Title: Cricetulus griseus I79_010465 (Autocrine motility factor receptor) [G3HIJ4]

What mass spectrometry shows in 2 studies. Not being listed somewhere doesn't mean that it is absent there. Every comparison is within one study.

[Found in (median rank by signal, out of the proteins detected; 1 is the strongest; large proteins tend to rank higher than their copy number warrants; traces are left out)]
* CHO-K1GS cells	rank 2400 of 4700 (1 study)
* CHO-K1 cells	rank 2700 of 5500 (1 study)

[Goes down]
* non-antibody-producing CHO-K1GS cells grown in shake-flask culture | stationary phase (168 h) vs exponential growth phase (96 h) | 4.3x (n=4)